Homo sapiens B2R6D4, Phosphomannomutase

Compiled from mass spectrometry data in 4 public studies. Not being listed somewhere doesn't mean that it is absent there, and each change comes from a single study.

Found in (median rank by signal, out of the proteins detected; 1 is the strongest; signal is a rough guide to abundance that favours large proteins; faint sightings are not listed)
liver microtissues [rank 590 of 1300 (1 study)]
coronary artery smooth muscle cells [rank 1600 of 3700 (2 studies, 1400 to 1800)]
craniopharyngioma [rank 3500 of 5300 (1 study)]